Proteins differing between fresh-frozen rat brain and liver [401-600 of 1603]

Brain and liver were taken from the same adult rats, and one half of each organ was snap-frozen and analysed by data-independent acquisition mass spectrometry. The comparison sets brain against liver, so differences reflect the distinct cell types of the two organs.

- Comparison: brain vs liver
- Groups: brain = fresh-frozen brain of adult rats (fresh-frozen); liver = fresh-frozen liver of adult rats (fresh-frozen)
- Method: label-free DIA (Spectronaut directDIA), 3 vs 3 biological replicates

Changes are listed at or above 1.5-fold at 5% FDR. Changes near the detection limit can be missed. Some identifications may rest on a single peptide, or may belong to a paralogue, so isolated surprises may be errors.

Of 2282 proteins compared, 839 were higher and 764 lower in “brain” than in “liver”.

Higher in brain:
Cytoplasmic dynein 1 heavy chain 1 (Dync1h1): 3.9-fold, 3/3 agree, q=0.0004; Aldo-keto reductase family 1 member B1 (Akr1b1): 3.9-fold, 3/3 agree, q=0.0004; Dynein light chain roadblock-type 1 (Dynlrb1): 3.9-fold, 2/2 agree, q=0.001; Ubiquitin thioesterase OTUB1 (Otub1): 3.9-fold, 3/3 agree, q=0.0003; Calmodulin-1 (Calm1/Calm2/Calm3): 3.8-fold, 3/3 agree, q=0.0007; Serine/threonine-protein phosphatase 5 (Ppp5c): 3.8-fold, 2/2 agree, q=0.002; Dynein light chain 1, cytoplasmic (Dynll1): 3.8-fold, 2/2 agree, q=0.003; Purine rich element binding protein A (Pura): 3.8-fold, 2/2 agree, q=0.003; Platelet-activating factor acetylhydrolase IB subunit alpha (Pafah1b1): 3.8-fold, 3/3 agree, q=0.0002; small monomeric GTPase (Rab2a): 3.7-fold, 3/3 agree, q=0.0002; Alpha-centractin (Actr1a): 3.7-fold, 3/3 agree, q=0.0003; Coactosin-like protein (Cotl1): 3.7-fold, 3/3 agree, q=0.0004.
ADP-ribosylation factor-like protein 8B (Arl8b): 3.6-fold, 3/3 agree, q=0.0005; Potassium channel tetramerization domain containing 12 (Kctd12): 3.6-fold, 3/3 agree, q=0.007; AP-2 complex subunit mu (Ap2m1): 3.6-fold, 3/3 agree, q=0.0007; 14-3-3 protein epsilon (Ywhae): 3.6-fold, 3/3 agree, q=0.0003; Glutathione S-transferase P (Gstp1): 3.6-fold, 3/3 agree, q=0.002; ATP-binding cassette sub-family F member 1 (Abcf1): 3.6-fold, 2/2 agree, q=0.0009; Guanine nucleotide-binding protein subunit alpha-13 (Gna13): 3.5-fold, 2/2 agree, q=0.003; small monomeric GTPase (Rab5a): 3.5-fold, 3/3 agree, q=0.0002; Desmin (Des): 3.5-fold, 2/2 agree, q=0.004; ADP-ribosylation factor-like protein 3 (Arl3): 3.5-fold, 2/2 agree, q=0.004; Peroxiredoxin-2 (Prdx2): 3.5-fold, 3/3 agree, q=0.0006; Glutathione S-transferase LANCL1 (Lancl1): 3.5-fold, 2/2 agree, q=0.001.
Cytoplasmic dynein 1 light intermediate chain 1 (Dync1li1): 3.5-fold, 2/2 agree, q=0.002; Cytoplasmic dynein 1 light intermediate chain 2 (Dync1li2): 3.4-fold, 2/2 agree, q=0.001; Aspartate aminotransferase, cytoplasmic (Got1): 3.4-fold, 3/3 agree, q=0.0004; Non-selective voltage-gated ion channel VDAC2 (Vdac2): 3.4-fold, 3/3 agree, q=0.0002; SH3 domain-binding glutamic acid-rich-like protein (Sh3bgrl2): 3.4-fold, 3/3 agree, q=0.0006; Glucose-6-phosphate isomerase (Gpi): 3.4-fold, 3/3 agree, q=0.0002; Actin-related protein 2/3 complex subunit 5-like protein (Arpc5l): 3.4-fold, 2/2 agree, q=0.003; Peripheral plasma membrane protein CASK (Cask): 3.4-fold, 2/2 agree, q=0.004; Septin-2 (Septin2): 3.4-fold, 3/3 agree, q=0.001; Heat shock factor-binding protein 1 (Hsbp1): 3.4-fold, 2/2 agree, q=0.01; Pin1: 3.4-fold, 3/3 agree, q=0.0007; Carbonyl reductase [NADPH] 1 (Cbr1): 3.3-fold, 3/3 agree, q=0.0007.
RNA 3'-terminal phosphate cyclase (Rtca): 3.3-fold, 3/3 agree, q=0.002; Serine/threonine-protein phosphatase 2A catalytic subunit beta isoform (Ppp2cb): 3.3-fold, 3/3 agree, q=0.0003; Electrogenic aspartate/glutamate antiporter SLC25A12, mitochondrial (Slc25a12): 3.2-fold, 3/3 agree, q=0.0004; Serine/threonine-protein phosphatase 2A 65 kDa regulatory subunit A beta isoform (Ppp2r1b): 3.2-fold, 3/3 agree, q=0.0004; AP-2 complex subunit alpha-2 (Ap2a2): 3.2-fold, 3/3 agree, q=0.001; Ras-related protein Rab-6A (Rab6a): 3.2-fold, 3/3 agree, q=0.0002; Dynein light chain 2, cytoplasmic (Dynll2): 3.2-fold, 2/2 agree, q=0.002; Mitochondrial 2-oxoglutarate/malate carrier protein (Slc25a11): 3.2-fold, 3/3 agree, q=0.0004; Protein lin-7 homolog A (Lin7a): 3.2-fold, 3/3 agree, q=0.001; Clathrin light chain B (Cltb): 3.2-fold, 3/3 agree, q=0.0005; Serine/threonine-protein phosphatase PP1-beta catalytic subunit (Ppp1cb): 3.2-fold, 3/3 agree, q=0.0008; Nucleoside diphosphate kinase A (Nme1): 3.1-fold, 3/3 agree, q=0.001.
Tumor susceptibility gene 101 protein (Tsg101): 3.1-fold, 3/3 agree, q=0.0008; Secretory carrier-associated membrane protein 1 (Scamp1): 3.1-fold, 3/3 agree, q=0.0004.

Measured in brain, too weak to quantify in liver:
Protein tweety homolog 1 (Ttyh1): 3/3 replicates; Cytoplasmic dynein 1 intermediate chain 1 (Dync1i1): 3/3 replicates; Protein kinase C and casein kinase substrate in neurons protein 1 (Pacsin1): 3/3 replicates; Cell adhesion molecule 2 (Cadm2): 3/3 replicates; Neurofilament medium polypeptide (Nefm): 3/3 replicates; Chronophin (Pdxp): 3/3 replicates; Myelin-oligodendrocyte glycoprotein (Mog): 3/3 replicates; Synaptotagmin-2 (Syt2): 3/3 replicates; Septin 4 (Septin4): 3/3 replicates; GTP-binding protein Rab-3D (Rab3d): 3/3 replicates; Phospholipid phosphatase 3 (Plpp3): 3/3 replicates; ProSAAS (Pcsk1n): 3/3 replicates; Rap2a: 3/3 replicates; Neurocan core protein (Ncan): 3/3 replicates; Heat shock 70 kDa protein 12A (Hspa12a): 3/3 replicates; Neuronal growth regulator 1 (Negr1): 3/3 replicates; Microtubule-associated protein 6 (Map6): 3/3 replicates.
Synaptogyrin-1 (Syngr1): 3/3 replicates; Vesicle-associated membrane protein 1 (Vamp1): 3/3 replicates; Glioblastoma amplified sequence (Nipsnap2): 3/3 replicates; Receptor-type tyrosine-protein phosphatase zeta (Ptprz1): 3/3 replicates; Calcium/calmodulin-dependent protein kinase type II subunit delta (Camk2d): 3/3 replicates; A-type potassium channel modulatory protein DPP6 (Dpp6): 3/3 replicates; Voltage-gated potassium channel subunit beta-2 (Kcnab2): 3/3 replicates; Phosphoglucomutase 2-like 1 (Pgm2l1): 3/3 replicates; protein-ribulosamine 3-kinase (Fn3k): 3/3 replicates; Brain abundant, membrane attached signal protein 1 (Basp1): 3/3 replicates; Aquaporin-4 (Aqp4): 3/3 replicates; Microtubule-associated protein RP/EB family member 2 (Mapre2): 3/3 replicates; Glycoprotein m6b (Gpm6b): 3/3 replicates; BAR/IMD domain-containing adapter protein 2 (Baiap2): 3/3 replicates; Calcium/calmodulin-dependent protein kinase type II subunit gamma (Camk2g): 3/3 replicates; Endophilin-B2 (Sh3glb2): 3/3 replicates; Branched-chain-amino-acid aminotransferase, cytosolic (Bcat1): 3/3 replicates.
Guanine nucleotide-binding protein G(i) subunit alpha-1 (Gnai1): 3/3 replicates; Leucine-rich glioma-inactivated protein 1 (Lgi1): 3/3 replicates; Beta-soluble NSF attachment protein (Napb): 3/3 replicates; Cystatin-C (Cst3): 3/3 replicates; Calcineurin subunit B type 1 (Ppp3r1): 3/3 replicates; Synaptic vesicle glycoprotein 2B (Sv2b): 3/3 replicates; Tenascin-R (Tnr): 3/3 replicates; Sodium/calcium exchanger 2 (Slc8a2): 3/3 replicates; Large ribosomal subunit protein eL42 (Rpl36a): 3/3 replicates; Unconventional myosin-Va (Myo5a): 3/3 replicates; Delta-1-pyrroline-5-carboxylate synthase (Aldh18a1): 3/3 replicates; Craniofacial development protein 1 (Cfdp1): 3/3 replicates; Serine/threonine-protein kinase PAK 1 (Pak1): 3/3 replicates; DIRAS family GTPase 1 (Diras1): 3/3 replicates; Synaptosomal-associated protein 25 (Snap25): 3/3 replicates; 1-phosphatidylinositol 4,5-bisphosphate phosphodiesterase beta-1 (Plcb1): 3/3 replicates.

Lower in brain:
Carboxymethylenebutenolidase homolog (Cmbl): 4.8-fold, 3/3 agree, q=0.0002; Leucine-rich repeat-containing protein 59 (Lrrc59): 4.7-fold, 3/3 agree, q=0.0001; Mesencephalic astrocyte-derived neurotrophic factor (Manf): 4.7-fold, 3/3 agree, q=0.0002; Adenosine kinase (Adk): 4.6-fold, 3/3 agree, q=0.0002; Serotransferrin (Tf): 4.5-fold, 3/3 agree, q=0.0001; Apoh: 4.5-fold, 2/2 agree, q=0.002; 2-oxoisovalerate dehydrogenase subunit alpha, mitochondrial (Bckdha): 4.5-fold, 3/3 agree, q=0.0001; Superoxide dismutase [Cu-Zn] (Sod1): 4.4-fold, 3/3 agree, q=0.0001; Nucleobindin-2 (Nucb2): 4.4-fold, 2/2 agree, q=0.0008; Glutamate--cysteine ligase regulatory subunit (Gclm): 4.4-fold, 3/3 agree, q=0.0007; Glutathione S-transferase alpha-4 (Gsta4): 4.4-fold, 3/3 agree, q=0.0001; Beta-2-microglobulin (B2m): 4.4-fold, 2/2 agree, q=0.0008; Proteasome activator complex subunit 1 (Psme1): 4.4-fold, 3/3 agree, q=0.0002; Peroxiredoxin-4 (Prdx4): 4.4-fold, 3/3 agree, q=0.0004; Protein disulfide-isomerase A6 (Pdia6): 4.4-fold, 3/3 agree, q=0.0001; Protein disulfide-isomerase A3 (Pdia3): 4.3-fold, 3/3 agree, q=0.0001; Very long-chain specific acyl-CoA dehydrogenase, mitochondrial (Acadvl): 4.2-fold, 3/3 agree, q=0.0003; Calreticulin (Calr): 4.2-fold, 3/3 agree, q=0.0001; NAD kinase 2, mitochondrial (Nadk2): 4.2-fold, 3/3 agree, q=0.0006; Choline dehydrogenase, mitochondrial (Chdh): 4.2-fold, 3/3 agree, q=0.003; Sec61b: 4.2-fold, 3/3 agree, q=0.0002; Carnitine O-palmitoyltransferase 2, mitochondrial (Cpt2): 4.1-fold, 3/3 agree, q=0.0002; Acireductone dioxygenase (Adi1): 4.1-fold, 2/2 agree, q=0.0008; Glutathione S-transferase kappa 1 (Gstk1): 4-fold, 3/3 agree, q=0.0002; Pyruvate carboxylase, mitochondrial (Pc): 4-fold, 3/3 agree, q=0.0001; Enoyl-CoA delta isomerase 2 (Eci2): 4-fold, 3/3 agree, q=0.0002; Galectin-9 (Lgals9): 4-fold, 2/2 agree, q=0.005; Mitochondrial dicarboxylate carrier (Slc25a10): 4-fold, 2/2 agree, q=0.002; Acyl-coenzyme A oxidase (Acox1): 3.9-fold, 2/2 agree, q=0.001.
3-hydroxyacyl-CoA dehydrogenase type-2 (Hsd17b10): 3.9-fold, 3/3 agree, q=0.0002; Carboxypeptidase Q (Cpq): 3.9-fold, 3/3 agree, q=0.0006; Endoplasmin (Hsp90b1): 3.9-fold, 3/3 agree, q=0.0001; Serine hydroxymethyltransferase (Shmt2): 3.8-fold, 3/3 agree, q=0.0002; 3-mercaptopyruvate sulfurtransferase (Mpst): 3.8-fold, 3/3 agree, q=0.0004; Guanidinoacetate N-methyltransferase (Gamt): 3.8-fold, 3/3 agree, q=0.0008; Fetuin-B (Fetub): 3.8-fold, 3/3 agree, q=0.0005; Acyl-coenzyme A thioesterase 2, mitochondrial (Acot2): 3.8-fold, 2/2 agree, q=0.001; Apoptosis-inducing factor 1, mitochondrial (Aifm1): 3.8-fold, 3/3 agree, q=0.0002; Aromatic-L-amino-acid decarboxylase (Ddc): 3.8-fold, 2/2 agree, q=0.001; Apolipoprotein A-IV (Apoa4): 3.7-fold, 3/3 agree, q=0.001; Y-box-binding protein 1 (Ybx1): 3.7-fold, 3/3 agree, q=0.0003; Caldesmon 1 (Cald1): 3.7-fold, 3/3 agree, q=0.003; Alpha-1-inhibitor 3 (A1i3): 3.7-fold, 3/3 agree, q=0.0004; Dolichyl-diphosphooligosaccharide--protein glycosyltransferase subunit 1 (Rpn1): 3.7-fold, 3/3 agree, q=0.0002; Hdlbp: 3.7-fold, 3/3 agree, q=0.0002; Albumin (Alb): 3.7-fold, 3/3 agree, q=0.0001; C-1-tetrahydrofolate synthase, cytoplasmic (Mthfd1): 3.6-fold, 3/3 agree, q=0.0002; Alpha-2-HS-glycoprotein (Ahsg): 3.6-fold, 3/3 agree, q=0.002; Inter-alpha-trypsin inhibitor heavy chain 4 (Itih4): 3.6-fold, 3/3 agree, q=0.001; gamma-glutamylcyclotransferase (Ggct): 3.6-fold, 2/2 agree, q=0.003.

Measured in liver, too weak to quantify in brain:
Dehydrogenase/reductase (SDR family) member 7 (Dhrs7l1): 3/3 replicates; Glucokinase regulatory protein (Gckr): 3/3 replicates; Cytochrome P450 2C55 (Cyp2c55): 3/3 replicates; Sulfotransferase 1C2A (Sult1c2a): 3/3 replicates; Enoyl CoA hydratase domain containing 2 (Echdc2): 3/3 replicates; Probable D-lactate dehydrogenase, mitochondrial (Ldhd): 3/3 replicates; Aldehyde oxidase 1 (Aox1): 3/3 replicates; Starch-binding domain-containing protein 1 (Stbd1): 3/3 replicates; Hormone-induced protein 70 kDa (P21794): 3/3 replicates; 17-beta-hydroxysteroid dehydrogenase type 6 (Hsd17b6): 3/3 replicates; Bifunctional UDP-N-acetylglucosamine 2-epimerase/N-acetylmannosamine kinase (Gne): 3/3 replicates; Alpha-aminoadipic semialdehyde synthase, mitochondrial (Aass): 3/3 replicates; Cytochrome P450 2C70 (Cyp2c70): 3/3 replicates; NPC intracellular cholesterol transporter 2 (Npc2): 3/3 replicates; Kynurenine 3-monooxygenase (Kmo): 3/3 replicates; Mitochondrial ornithine transporter 1 (Slc25a15): 3/3 replicates; Glycerate kinase (Glyctk): 3/3 replicates; Alpha-tocopherol transfer protein (Ttpa): 3/3 replicates; N-acyl-aromatic-L-amino acid amidohydrolase (carboxylate-forming) (Acy3): 3/3 replicates; Phosphoenolpyruvate carboxykinase, cytosolic [GTP] (Pck1): 3/3 replicates; Long-chain fatty acid transport protein 5 (Slc27a5): 3/3 replicates; Cytochrome P450 4F1 (Cyp4f1): 3/3 replicates.
5-formyltetrahydrofolate cyclo-ligase (Mthfs): 3/3 replicates; Gamma-butyrobetaine dioxygenase (Bbox1): 3/3 replicates; Serine/threonine-protein phosphatase CPPED1 (Cpped1): 3/3 replicates; UDP-glucuronosyltransferase 1A5 (Ugt1a5): 3/3 replicates; Sephs2: 3/3 replicates; Cytochrome P450 4A2 (Cyp4a2): 3/3 replicates; Pyrethroid hydrolase Ces2e (Ces2e): 3/3 replicates; Prostaglandin reductase 1 (Ptgr1): 3/3 replicates; 3-hydroxyanthranilate 3,4-dioxygenase (Haao): 3/3 replicates; Dihydropyrimidine dehydrogenase [NADP(+)] (Dpyd): 3/3 replicates; UDP-glucuronosyltransferase 1A6 (Ugt1a6): 3/3 replicates; Cytochrome P450, family 2, subfamily c, polypeptide 13 (Cyp2c13): 3/3 replicates; Microsomal triglyceride transfer protein large subunit (Mttp): 3/3 replicates; Multiple coagulation factor deficiency protein 2 homolog (Mcfd2): 3/3 replicates; Retinol-binding protein 4 (Rbp4): 3/3 replicates; Sterol O-acyltransferase 2 (Soat2): 3/3 replicates; Protein AMBP (Ambp): 3/3 replicates; Ectonucleoside triphosphate diphosphohydrolase 5 (Entpd5): 3/3 replicates; Phosphopantothenate--cysteine ligase (Ppcs): 3/3 replicates; Cell adhesion molecule CEACAM1 (Ceacam1): 3/3 replicates; Flavin-containing monooxygenase 5 (Fmo5): 3/3 replicates; 6-phosphofructo-2-kinase/fructose-2,6-bisphosphatase 1 (Pfkfb1): 3/3 replicates.
Acyl-coenzyme A synthetase ACSM5, mitochondrial (Acsm5): 3/3 replicates; Adrenodoxin, mitochondrial (Fdx1): 3/3 replicates; Hexokinase-4 (Gck): 3/3 replicates; RT1 class I histocompatibility antigen, AA alpha chain (P16391): 3/3 replicates; Hydroxylysine kinase (Hykk): 3/3 replicates; Thioesterase superfamily member 7 (Them7): 3/3 replicates.